== Allantoinase (allB) in Streptomyces coelicolor ==

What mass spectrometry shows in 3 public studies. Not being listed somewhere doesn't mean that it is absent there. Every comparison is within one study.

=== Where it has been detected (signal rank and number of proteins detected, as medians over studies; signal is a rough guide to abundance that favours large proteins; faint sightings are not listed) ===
- cultured cells | no. 960 of 2000 (3 studies, 500 to 1100)

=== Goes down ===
- strain 2H1I vs wild type, in Streptomyces coelicolor colonies grown on SFM agar: 1.7-fold (n=3)
- strain 8H1B vs wild type, in Streptomyces coelicolor colonies grown on SFM agar: 1.5-fold (n=3)
- strain 9H1A vs wild type, in Streptomyces coelicolor colonies grown on SFM agar: 1.7-fold (n=3)